Immp1l (Mitochondrial inner membrane protease subunit) in Rattus norvegicus

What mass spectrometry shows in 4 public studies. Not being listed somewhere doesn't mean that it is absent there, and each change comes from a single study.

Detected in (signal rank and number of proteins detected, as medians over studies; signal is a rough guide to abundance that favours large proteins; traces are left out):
- INS-1E cells: no. 2500 of 10000 (1 study)
- kidney tubules: no. 3500 of 5900 (1 study)
- heart: no. 3800 of 6500 (2 studies, 3700 to 3800)
- glomerulus: no. 4100 of 6200 (1 study)

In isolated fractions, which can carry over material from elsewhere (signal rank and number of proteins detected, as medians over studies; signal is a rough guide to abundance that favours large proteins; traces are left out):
- INS-1E cells, membranes: no. 1400 of 9300 (1 study)

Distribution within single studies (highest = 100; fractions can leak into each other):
- fractions of INS-1E cells: membranes 100, whole 44, nucleus 24

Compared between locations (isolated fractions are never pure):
- membrane fraction vs total lysate — Rattus norvegicus INS-1E cells — 1.7x higher (n=3)
- nucleus vs total lysate — Rattus norvegicus INS-1E cells — 1.9x lower (n=3)